**rpl2102 (Large ribosomal subunit protein eL21B), Schizosaccharomyces pombe**

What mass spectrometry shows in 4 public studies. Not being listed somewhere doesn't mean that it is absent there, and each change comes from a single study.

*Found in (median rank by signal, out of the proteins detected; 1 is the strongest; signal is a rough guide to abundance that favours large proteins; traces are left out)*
• cultured cells: no. 250 of 2400 (3 studies, 250 to 560)

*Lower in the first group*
• Schizosaccharomyces pombe whole-cell lysates | phosphate-free medium for 4 h vs before starvation | 1.5-fold
• Schizosaccharomyces pombe whole-cell lysates | phosphate-free medium for 8 h vs before starvation | 2.8-fold
• Schizosaccharomyces pombe whole-cell lysates | phosphate-free medium for 12 h vs before starvation | 3.7-fold
• Schizosaccharomyces pombe whole-cell lysates | phosphate-free medium for 24 h vs before starvation | 5-fold